## Bacteroides thetaiotaomicron BT_1496 (Hemolysin-related protein, containing CBS domain)

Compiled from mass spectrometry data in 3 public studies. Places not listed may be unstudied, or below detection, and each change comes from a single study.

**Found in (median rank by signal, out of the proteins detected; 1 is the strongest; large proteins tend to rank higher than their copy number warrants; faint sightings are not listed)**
cultured cells; no. 1200 of 2000 (2 studies, 1100 to 1200)

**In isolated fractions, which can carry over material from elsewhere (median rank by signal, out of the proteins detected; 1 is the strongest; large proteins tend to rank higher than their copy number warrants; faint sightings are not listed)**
cultured cells, membranes; no. 650 of 3200 (1 study)

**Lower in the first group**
mucin vs glucose as sole carbon source [Bacteroides thetaiotaomicron VPI-5482 cultures in minimal medium]: 2.8× (n=3)